== Schizosaccharomyces pombe Pre-mRNA-splicing factor cwf5 (cwf5) ==

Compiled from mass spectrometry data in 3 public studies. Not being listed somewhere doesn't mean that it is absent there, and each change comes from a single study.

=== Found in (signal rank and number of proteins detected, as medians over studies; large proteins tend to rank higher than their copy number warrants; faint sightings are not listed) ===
  cultured cells [no. 2000 of 3600 (1 study)]

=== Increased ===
  thiamine (6 h, slp1 repression) vs 0 h — fission yeast p41-nmt1:slp1 cells grown in EMM — 2x (n=4)

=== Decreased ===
  phosphate-free medium for 8 h vs before starvation — Schizosaccharomyces pombe whole-cell lysates — 1.3x
  phosphate-free medium for 12 h vs before starvation — Schizosaccharomyces pombe whole-cell lysates — 1.4x
  phosphate-free medium for 24 h vs before starvation — Schizosaccharomyces pombe whole-cell lysates — 1.5x